26S proteasome regulatory subunit RPN2 (rpn-2), Neurospora crassa

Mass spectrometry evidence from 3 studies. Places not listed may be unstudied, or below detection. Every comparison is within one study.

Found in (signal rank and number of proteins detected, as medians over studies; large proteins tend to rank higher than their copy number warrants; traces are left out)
mycelium [#150 of 3600 (1 study)]
conidia [#170 of 3600 (1 study)]
cultured cells [#370 of 3200 (2 studies, 300 to 430)]